**Metabolites identified in feces of C57BL/6J mice with or without streptozotocin-induced hyperglycemia and antibiotic treatment**

Feces were collected from C57BL/6J mice given streptozotocin or a sham vehicle, then treated with antibiotics. Streptozotocin is a glucose analogue that is taken up by and kills pancreatic insulin-producing beta cells, which makes the mice hyperglycemic. The antibiotics deplete the gut microbiota, which chemically transforms many dietary compounds and host bile acids. Compounds were named by matching their fragment spectra to reference libraries, and samples from all conditions are considered together here.

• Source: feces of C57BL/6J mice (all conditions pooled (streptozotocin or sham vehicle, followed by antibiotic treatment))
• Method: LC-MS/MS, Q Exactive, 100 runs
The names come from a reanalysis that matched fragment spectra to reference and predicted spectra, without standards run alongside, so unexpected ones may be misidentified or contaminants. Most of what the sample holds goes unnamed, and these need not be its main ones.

Compound	Runs identified in
Tetrahydroharman-3-carboxylic acid	77/100
Tryptophan	70/100
Pantothenic acid	68/100
Cholic acid	60/100
pyroGlu-Pro	42/100
Glutamic acid	38/100
12-Ketolithocholic acid	32/100
Isoschaftoside	21/100
N-Acetylhistamine	19/100
Thiochrome	18/100
Taurine	15/100
Feruloylputrescine	13/100
p-Coumaric acid	10/100
3-Dehydrocholic acid	9/100
Aspartic acid	6/100
5'-Methylthioadenosine	5/100

Alongside the host primary bile acid cholic acid, the list includes 12-ketolithocholic acid and 3-dehydrocholic acid, oxidized bile acids typically formed by gut bacteria. Several plant-derived compounds, such as isoschaftoside, feruloylputrescine and p-coumaric acid, most likely come from the plant-based chow. Because samples from all treatment conditions are combined, including antibiotic-depleted guts, how often a compound was detected reflects a mixture of microbial states.